N-Acetylglucosylamine

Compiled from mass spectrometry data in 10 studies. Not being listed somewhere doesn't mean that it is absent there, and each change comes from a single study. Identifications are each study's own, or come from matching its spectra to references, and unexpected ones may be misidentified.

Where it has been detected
- latex (Hevea brasiliensis) [1 study]
- IMR-90 cells (Homo sapiens) [1 study]
- gut (Mus musculus) [1 study]
- feces (Mus musculus) [1 study]
- feces (Mus musculus with Escherichia coli) [1 study]
- blood plasma (Mus musculus) [1 study]
- cecum (Mus musculus) [1 study]
- cecum (Mus musculus with microbial community) [1 study]
- liver (Mus musculus) [1 study]
- cultured cells (Staphylococcus aureus) [1 study]
- cecal contents (microbial community with Mus musculus) [1 study]

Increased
- streptomycin treatment vs untreated [cecal contents of adult C57BL/6 mice]: 2.7-fold (n=4)
- DSS colitis (1.5% DSS for 5 days) vs control [cecal contents of C57BL/6 mice]: quantified only in DSS colitis (n=5)
- fiber-rich vs fiber-free diet, both germ-free [cecal contents of germ-free BALB/c mice]: 1.9-fold (n=4)
- 14SM colonization vs germ-free, both on fiber-free diet [cecal contents of BALB/c mice colonized with a 14-member synthetic human gut microbiota vs cecal contents of germ-free BALB/c mice]: 4-fold (n=4)
- VISA mutant 2 vs parent strain MM66 [cells of Staphylococcus aureus hVISA strain MM66]: 2.5-fold (n=3)
- Escherichia coli colonization vs germ-free [feces of germ-free C57BL/6 mice]: 4.9-fold (n=3)

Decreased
- fiber-rich vs fiber-free diet, both colonized with 14SM [cecal contents of BALB/c mice colonized with a 14-member synthetic human gut microbiota]: 5.9-fold (n=4)
- 14SM colonization vs germ-free, both on fiber-rich diet [cecal contents of BALB/c mice colonized with a 14-member synthetic human gut microbiota vs cecal contents of germ-free BALB/c mice]: 2.8-fold (n=4)
- VISA mutant 3 vs parent strain MM66 [cells of Staphylococcus aureus hVISA strain MM66]: quantified only in MM66 parent (n=3)